**Protein composition of Gannan yak milk**

Whole milk from Gannan yaks, a domestic yak breed of the Tibetan plateau, was acetone-precipitated, digested, labelled with tandem mass tags and analysed by LC-MS/MS. Peptides were matched to the cattle protein database, relying on the close genetic similarity between yak and cattle. Beta-lactoglobulin is partly listed under the gene name PAEP.

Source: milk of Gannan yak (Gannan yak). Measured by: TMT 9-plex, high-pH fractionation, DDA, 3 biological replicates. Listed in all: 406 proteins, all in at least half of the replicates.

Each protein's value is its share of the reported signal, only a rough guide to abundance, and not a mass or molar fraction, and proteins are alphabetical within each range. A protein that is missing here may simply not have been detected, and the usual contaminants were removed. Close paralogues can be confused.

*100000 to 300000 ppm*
• CSN1S2 – Alpha-S2-casein

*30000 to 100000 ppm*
• ALB – Albumin
• CSN1S1 – Alpha-S1-casein
• PAEP – Lipocln_cytosolic_FA-bd_dom domain-containing protein

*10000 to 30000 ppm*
• A0A3Q1M3L6 – Ig-like domain-containing protein
• BTN1A1 – Butyrophilin subfamily 1 member A1
• C3 – Complement C3
• CSN2 – Beta-casein
• CSN3 – Kappa-casein
• FASN – Fatty acid synthase
• G5E513 – Ig mu chain C region
• LALBA – Alpha-lactalbumin
• LPO – Lactoperoxidase
• LTF – Lactotransferrin
• MFGE8 – Lactadherin
• PIGR – Polymeric immunoglobulin receptor
• PLIN2 – Perilipin-2
• SPP1 – Osteopontin
• TF – Beta-1 metal-binding globulin
• XDH – Xanthine dehydrogenase/oxidase

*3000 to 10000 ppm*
• A0A3Q1N3I9 – Ig-like domain-containing protein
• ABCG2 – Broad substrate specificity ATP-binding cassette transporter ABCG2
• ACTB/ACTG1 – Actin, cytoplasmic 1
• ANG1 – Angiogenin-1
• APOA1 – Apolipoprotein A-I
• AZGP1 – Zinc-alpha-2-glycoprotein
• B5B0D4 – Major allergen beta-lactoglobulin
• CD5L – CD5 molecule like
• CREG1 – Cellular repressor of E1A-stimulated genes 1
• CRISP3 – Cysteine-rich secretory protein 2
• FABP3 – Fatty acid-binding protein, heart
• FGA – Fibrinogen alpha chain
• FGFBP1 – Fibroblast growth factor-binding protein 1
• FGG – Fibrinogen gamma-B chain
• FOLR1 – Folate receptor alpha
• G3MXB5 – Ig-like domain-containing protein
• GC – Vitamin D-binding protein
• GLYCAM1 – Glycosylation-dependent cell adhesion molecule 1
• GP2 – Glycoprotein 2
• GRN – Granulin
• GSN – Gelsolin
• HHIPL2 – HHIP like 2
• HSPA8 – Heat shock cognate 71 kDa protein
• IDH1 – Isocitrate dehydrogenase [NADP] cytoplasmic
• IGL@ – Immunoglobulin light chain, lambda gene cluster
• KNG1 – Kininogen-1
• LPL – Lipoprotein lipase
• NUCB1 – Nucleobindin-1
• ORM1 – Alpha-1-acid glycoprotein
• Q9TRB9 – Enterotoxin-binding glycoprotein PP20K
• QSOX1 – Sulfhydryl oxidase
• SLC34A2 – Sodium-dependent phosphate transport protein 2B
• TTR – Transthyretin

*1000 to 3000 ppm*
• A2M – Alpha-2-macroglobulin
• ACTA1/ACTC1/ACTA2/… – Actin, alpha skeletal muscle
• AHSG – Alpha-2-HS-glycoprotein
• ALDOA – Fructose-bisphosphate aldolase
• ANXA1 – Annexin A1
• ANXA2 – Annexin A2
• ANXA5 – Annexin A5
• APOA4 – Apolipoprotein A-IV
• B2M – Beta-2-microglobulin
• B4GALT1 – Beta-1,4-galactosyltransferase 1
• C7 – Complement component C7
• CALR – Calreticulin
• CATHL1 – Cathelicidin-1
• CATHL3 – Cathelicidin-3
• CATHL6 – Cathelicidin-6
• CD14 – Monocyte differentiation antigen CD14
• CD36 – Platelet glycoprotein 4
• CD59 – CD59 glycoprotein
• CD9 – CD9 antigen
• CDC42 – Cell division control protein 42 homolog
• CFB – Complement factor B
• CFH – Complement factor H
• CFL1 – Cofilin-1
• CLEC3B – Tetranectin
• CLU – Clusterin
• COL14A1 – Collagen type XIV alpha 1 chain
• CP – Ceruloplasmin
• CRISPLD2 – Cysteine-rich secretory protein LCCL domain-containing 2
• CST3 – Cystatin-C
• CTSD – Cathepsin D
• DHRS1 – Dehydrogenase/reductase (SDR family) member 1
• DNAJC3 – DnaJ homolog subfamily C member 3
• EEF1A1 – Elongation factor 1-alpha 1
• ENO1 – Alpha-enolase
• ENPP3 – Ectonucleotide pyrophosphatase/phosphodiesterase family member 3
• EZR – Ezrin
• F2 – Prothrombin
• FGB – Fibrinogen beta chain
• FN1 – Fibronectin
• GDI2 – Rab GDP dissociation inhibitor beta
• GGT1 – Uncharacterized protein
• H2BC12/H2BC15 – Histone H2B type 1-K
• HBA – Hemoglobin subunit alpha
• HP – Haptoglobin
• HPX – Hemopexin
• HSP90AA1 – Heat shock protein HSP 90-alpha
• HSPA5 – Endoplasmic reticulum chaperone BiP
• IGK – IGK protein
• ITIH4 – Inter-alpha-trypsin inhibitor heavy chain H4
• JCHAIN – Immunoglobulin J chain
• LCN2 – Lipocalin 2
• LDHB – L-lactate dehydrogenase B chain
• LOC104975830 – Uncharacterized protein
• LOC618559 – Lipocln_cytosolic_FA-bd_dom domain-containing protein
• MUC1 – Mucin-1
• MUC15 – Mucin-15
• MYH7 – Myosin-7
• MYL1 – Myosin light chain 1/3, skeletal muscle isoform
• NELL2 – Protein kinase C-binding protein NELL2
• NPC2 – NPC intracellular cholesterol transporter 2
• NUCB2 – Nucleobindin 2
• OS9 – Protein OS-9
• P4HB – Protein disulfide-isomerase
• PDIA3 – Protein disulfide-isomerase A3
• PGLYRP1 – Peptidoglycan recognition protein 1
• PKM – Pyruvate kinase
• PLG – Plasminogen
• PPIA – Peptidyl-prolyl cis-trans isomerase A
• PPIB – Peptidyl-prolyl cis-trans isomerase B
• PTHLH – Parathyroid hormone-related protein
• RAB18 – Ras-related protein Rab-18
• RAB1A – RAB1A, member RAS oncogene family
• RNASE4 – Ribonuclease 4
• S100A8 – Protein S100-A8
• SAR1A – Small COPII coat GTPase SAR1A
• SDF4 – 45 kDa calcium-binding protein
• SELENBP1 – Methanethiol oxidase
• SERPINA1 – Alpha-1-antiproteinase
• SERPINA3-7 – Serpin A3-7
• SERPINA3-7 – Serpin A3-7
• SERPINC1 – Antithrombin-III
• SERPING1 – Factor XIIa inhibitor
• SOD1 – Superoxide dismutase [Cu-Zn]
• UBA52/RPS27A/UBB/… – Ubiquitin-ribosomal protein eL40 fusion protein
• VAT1 – Vesicle amine transport 1
• VIM – Vimentin
• YWHAZ – 14-3-3 protein zeta/delta

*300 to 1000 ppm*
• A0A3Q1LJT1 – Ig-like domain-containing protein
• A0A3Q1LPG0 – Ig-like domain-containing protein
• A0A3Q1LSF0 – Ig-like domain-containing protein
• A0A3Q1LWV8 – Ig lamda chain variable region
• A0A6B9SBI8 – Ig heavy chain variable region
• A0A6B9SF49 – Ig lamda chain variable region
• A1BG – Alpha-1B-glycoprotein
• ACACA – Acetyl-CoA carboxylase 1
• ACSL1 – Acyl-CoA synthetase long chain family member 1
• ACTN1 – Alpha-actinin-1
• ACTN4 – Alpha-actinin-4
• AHNAK – AHNAK nucleoprotein
• AMBP – Protein AMBP
• ANG2 – Angiogenin-2
• ANGPTL4 – Angiopoietin-related protein 4
• APOE – Apolipoprotein E
• APOH – Beta-2-glycoprotein 1
• ARF3/ARF2/ARF1 – ADP-ribosylation factor 3
• ARF4 – ADP-ribosylation factor 4
• ATP13A4 – Cation-transporting ATPase
• ATP5F1A – ATP synthase F(1) complex subunit alpha, mitochondrial
• AZU1 – Azurocidin 1
• BoLA – MHC class I antigen
• C1QTNF5 – C1QTNF5 protein
• C4A – C4a anaphylatoxin
• C4BPA – C4b-binding protein alpha chain
• C9 – Complement component C9
• CAP1 – Adenylyl cyclase-associated protein 1
• CATHL2 – Cathelicidin-2
• CATHL4 – Cathelicidin-4
• CATHL5 – Cathelicidin-5
• CATHL7 – Cathelicidin-7
• CD82 – Tetraspanin
• CDH1 – Cadherin-1
• CFD – Complement factor D
• CFI – Complement factor I
• CHI3L1 – Chitinase-3-like protein 1
• CIDEA – CIDE-N domain-containing protein
• CKM – Creatine kinase M-type
• CNTFR – Ciliary neurotrophic factor receptor
• COL11A1 – Collagen alpha-1(XI) chain
• COL18A1 – COL18A1 protein
• COL1A1 – Collagen alpha-1(I) chain
• COL1A2 – Collagen alpha-2(I) chain
• CORO1A – Coronin-1A
• CTSV/CTSL – Cathepsin L2
• CTSZ – Cathepsin Z
• CUTA – Protein CutA
• DNAJB9 – J domain-containing protein
• ECM1 – ECM1 protein
• EEF2 – Elongation factor 2
• F1N160 – Uncharacterized protein
• FGR – Tyrosine-protein kinase
• FST – Follistatin
• G3N0S9 – Sushi domain-containing protein
• G3N342 – Uncharacterized protein
• GANAB – Glucosidase II alpha subunit
• GAPDH – Glyceraldehyde-3-phosphate dehydrogenase
• GNAS – Guanine nucleotide-binding protein G(s) subunit alpha isoforms short
• GNB1 – Guanine nucleotide-binding protein G(I)/G(S)/G(T) subunit beta-1
• H2AZ2/H2AZ1/H2AJ/… – Histone H2A.V
• H3-3A/H3-5 – Histone H3.2
• HBB – Hemoglobin subunit beta
• HRG – Histidine-rich glycoprotein
• HSPB1 – Heat shock protein beta-1
• HTRA1 – Serine protease HTRA1
• HYOU1 – Hypoxia up-regulated 1
• IL17REL – Interleukin 17 receptor E like
• ITIH1 – Inter-alpha-trypsin inhibitor heavy chain H1
• ITIH2 – Inter-alpha-trypsin inhibitor heavy chain H2
• KRAS – KRAS proto-oncogene, GTPase
• LASP1 – LIM and SH3 domain protein 1
• LBP – Lipopolysaccharide-binding protein
• LCP1 – Lymphocyte cytosolic protein 1 (L-plastin)
• LOC100847119 – Ig-like domain-containing protein
• LOC783399 – Lipocln_cytosolic_FA-bd_dom domain-containing protein
• LOC784932 – SERPIN domain-containing protein
• LOC787904 – CD5 molecule like
• LRG1 – Leucine-rich alpha-2-glycoprotein 1
• MAN2B1 – Lysosomal alpha-mannosidase
• MARCKS – Myristoylated alanine-rich C-kinase substrate
• MARCKSL1 – MARCKS-related protein
• MD2 – MD-2 protein
• MGC151921 – Odorant-binding protein-like
• MYH9 – Myosin heavy chain 9
• MYLPF – Myosin regulatory light chain 2, skeletal muscle isoform
• NHERF1 – Na(+)/H(+) exchange regulatory cofactor NHE-RF1
• NME2/NME1-2/NME1-1 – Nucleoside diphosphate kinase B
• NT5E – 5'-nucleotidase
• OLR1 – Oxidized low-density lipoprotein receptor 1
• P4HA1 – Prolyl 4-hydroxylase subunit alpha-1
• P4HA2 – Procollagen-proline 4-dioxygenase
• PCDHGA2 – PCDHGA2 protein
• PEBP1 – Phosphatidylethanolamine-binding protein 1
• PFN1 – Profilin-1
• PGD – 6-phosphogluconate dehydrogenase, decarboxylating
• PGK1 – Phosphoglycerate kinase 1
• PLIN3 – Perilipin
• PSAP – Prosaposin
• Q2KIT0 – Protein HP-20 homolog
• Q2KIU3 – Protein HP-25 homolog 2
• RAB6B – Ras-related protein Rab-6B
• RAB7A – Ras-related protein Rab-7a
• RAC1/RAC2 – Ras-related C3 botulinum toxin substrate 1
• RALA – Small monomeric GTPase
• RHOA/RHOC – Transforming protein RhoA
• RNASE1 – Ribonuclease pancreatic
• S100A9 – Protein S100-A9
• SAA3 – Serum amyloid A-3 protein
• SCGB2A2 – SCGB2A2 protein
• SDC2 – Syndecan-2
• SERPINA3-5/SERPINA3-3/SERPINA3-4/… – Serpin A3-5
• SERPINB1 – Leukocyte elastase inhibitor
• SERPIND1 – Serpin family D member 1
• SERPINF1 – Pigment epithelium-derived factor
• SERPINF2 – Alpha-2-antiplasmin
• SFT2D2 – Vesicle transport protein
• SIL1 – Nucleotide exchange factor SIL1
• SLC28A3 – Sodium/nucleoside cotransporter
• SLC29A1 – Solute carrier family 29 (Nucleoside transporters), member 1
• SLC39A8 – Solute carrier family 39 member 8
• SLC7A4 – Solute carrier family 7 member 4
• SNAP23 – Synaptosomal-associated protein
• SND1 – Staphylococcal nuclease domain-containing protein 1
• STOM – STOM protein
• STXBP2 – Syntaxin binding protein 2
• TALDO1 – Transaldolase
• TGFB2 – Transforming growth factor beta-2 proprotein
• TGOLN2 – TGOLN2 protein
• THBS1 – Thrombospondin-1
• TIMP2 – Metalloproteinase inhibitor 2
• TIMP3 – Metalloproteinase inhibitor 3
• TNFAIP6 – TNF alpha induced protein 6
• TPI1 – Triosephosphate isomerase
• TPM1 – Tropomyosin alpha-1 chain
• TPM3 – Tropomyosin alpha-3 chain
• TUBA1C/TUBA1D/TUBA3 – Tubulin alpha-1C chain
• TUBB5/TUBB2B/TUBB4B – Tubulin beta-5 chain
• TXN – Thioredoxin
• TXNDC5 – Uncharacterized protein
• WARS1 – Tryptophan--tRNA ligase, cytoplasmic
• YWHAB – 14-3-3 protein beta/alpha
• YWHAG – 14-3-3 protein gamma

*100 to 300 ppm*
• A0A6B9SED3 – Ig lamda chain variable region
• ACO1 – Cytoplasmic aconitate hydratase
• ACTN2 – Alpha-actinin-2
• ADAM10 – Disintegrin and metalloproteinase domain-containing protein 10
• AKR1A1 – Aldo-keto reductase family 1 member A1
• ALPL – Alkaline phosphatase, tissue-nonspecific isozyme
• AOC3 – Primary amine oxidase, liver isozyme
• ARHGDIB – Rho GDP-dissociation inhibitor 2
• ATP1A2/ATP1A1 – Sodium/potassium-transporting ATPase subunit alpha-2
• ATP2A1 – Sarcoplasmic/endoplasmic reticulum calcium ATPase 1
• BASP1 – Brain acid soluble protein 1
• BDA20 – Allergen Bos d 2
• BSG – Basigin
• C6 – Complement component C6
• CCL28 – C-C motif chemokine
• CCN1 – Cellular communication network factor 1
• CHP1 – Calcineurin B homologous protein 1
• CLTC – Clathrin heavy chain 1
• CRTAP – Uncharacterized protein
• CTSB – Cathepsin B
• CTSS – Cathepsin S
• CYB5R3 – NADH-cytochrome b5 reductase 3
• EHD4 – EH domain containing 4
• F1MJB5 – Filaggrin
• F9 – Coagulation factor IX
• FBLN1 – Fibulin-1
• GIPC2 – PDZ domain-containing protein GIPC2
• GLG1 – Golgi apparatus protein 1
• GNAQ – G protein subunit alpha q
• GNB2 – Guanine nucleotide-binding protein G(I)/G(S)/G(T) subunit beta-2
• GNG12 – Guanine nucleotide-binding protein G(I)/G(S)/G(O) subunit gamma-12
• GPAT4 – Glycerol-3-phosphate acyltransferase 4
• GPRC5B – G protein-coupled receptor class C group 5 member B
• H4-16 – Histone H4
• HEBP1 – Heme-binding protein 1
• HNRNPA2B1 – Heterogeneous nuclear ribonucleoproteins A2/B1
• HSP90AB1 – Heat shock protein HSP 90-beta
• HSP90B1 – Endoplasmin
• HSPA1A/HSPA1B – Heat shock 70 kDa protein 1A
• HSPG2 – Heparan sulfate proteoglycan 2
• KRI1 – Protein KRI1 homolog
• LAMC1 – Laminin subunit gamma 1
• LGMN – Legumain
• LIPG – Lipoprotein lipase
• LOC101908350 – Lipocln_cytosolic_FA-bd_dom domain-containing protein
• LSS – Lanosterol synthase
• MGC137099 – Hepatitis A virus cellular receptor 1 N-terminal domain containing protein
• MMP9 – Matrix metalloproteinase-9
• MSN – Moesin
• MUC16 – Mucin-16
• MYH3 – MYH3 protein
• MYL2 – Myosin regulatory light chain 2, ventricular/cardiac muscle isoform
• MYL3 – Myosin light chain 3
• NDRG1 – Protein NDRG1
• ODF3B – Outer dense fiber of sperm tails 3B
• PDIA6 – Protein disulfide isomerase family A member 6
• PRKCSH – Glucosidase 2 subunit beta
• PRKG2 – cGMP-dependent protein kinase
• PRSS23 – Serine protease 23
• PRTN3 – Proteinase 3
• PSMB1 – Proteasome subunit beta type-1
• RAB11A/RAB11B – Ras-related protein Rab-11A
• RAB35 – RAB35, member RAS oncogene family
• RAB5C/RAB5A – Ras-related protein Rab-5C
• RAP1A/RAP1B – Ras-related protein Rap-1A
• RHEB – GTP-binding protein Rheb
• RRAS2 – RAS related 2
• RRBP1 – Ribosome binding protein 1
• SCGB1D – Secretoglobin family 1D member
• SDS – L-serine dehydratase/L-threonine deaminase
• SELENOF – Selenoprotein F
• SNAP29 – Synaptosomal-associated protein 29
• TCN2 – Transcobalamin-2
• TGFBR3 – Transforming growth factor beta receptor 3
• TKT – Transketolase
• TMBIM1 – PP1201 protein
• TMEM263 – Transmembrane protein 263
• TPT1 – Translationally-controlled tumor protein
• VCP – Transitional endoplasmic reticulum ATPase
• WFDC2 – WAP four-disulfide core domain 2
• YKT6 – Synaptobrevin homolog YKT6
• YWHAE – 14-3-3 protein epsilon
• YWHAQ – 14-3-3 protein theta

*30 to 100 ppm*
• ACTR2 – Actin-related protein 2
• AGRN – Agrin
• ANXA4 – Annexin A4
• CRTAC1 – Cartilage acidic protein 1
• FLNA – Filamin A
• GALM – Galactose mutarotase
• GDI1 – Rab GDP dissociation inhibitor alpha
• GLIPR2 – GLI pathogenesis-related 2
• GPD1 – Glycerol-3-phosphate dehydrogenase [NAD(+)], cytoplasmic
• GPI – Glucose-6-phosphate isomerase
• H1-3 – Histone H1.3
• IST1 – IST1 homolog
• LAP3 – Cytosol aminopeptidase
• LOC787225 – LOC787225 protein
• LYN – Tyrosine-protein kinase
• MASP1 – Mannan binding lectin serine peptidase 1
• MYL12B/MYL9 – Myosin regulatory light chain 12B
• MYL6 – Myosin light polypeptide 6
• NECTIN2 – Nectin cell adhesion molecule 2
• PARK7 – Parkinson disease protein 7 homolog
• PDXK – Pyridoxal kinase
• PFKL – ATP-dependent 6-phosphofructokinase, liver type
• PRDX1 – Peroxiredoxin-1
• RPS6 – Small ribosomal subunit protein eS6
• SARS1 – Serine--tRNA ligase, cytoplasmic
• SGLT1 – Na+/glucose cotransporter
• SLC38A10 – Solute carrier family 38 member 10
• SRPRA – Signal recognition particle receptor subunit alpha
• TNFRSF21 – TNF receptor superfamily member 21
• TOM1L1 – Target of myb1 like 1 membrane trafficking protein

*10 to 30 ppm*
• ACO2 – Aconitate hydratase, mitochondrial
• ACSS2 – Propionate--CoA ligase
• CD46 – Membrane cofactor protein
• CL43 – Collectin-43
• DYNC1H1 – Dynein cytoplasmic 1 heavy chain 1
• GOLM2 – Protein GOLM2
• RAB3A – Ras-related protein Rab-3A
• SLC16A1 – Monocarboxylate transporter 1

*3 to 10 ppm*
• NID1 – NID1 protein
• RPN1 – Dolichyl-diphosphooligosaccharide--protein glycosyltransferase subunit 1

Alpha-S2-casein, beta-lactoglobulin (PAEP) and alpha-S1-casein lead the list, followed by whey proteins and the fat-globule membrane machinery: xanthine dehydrogenase, butyrophilin, lactadherin, perilipin-2 and fatty acid synthase. Because identifications come from the cattle reference, proteins whose yak sequences differ from cattle may be detected less well or assigned to cattle entries.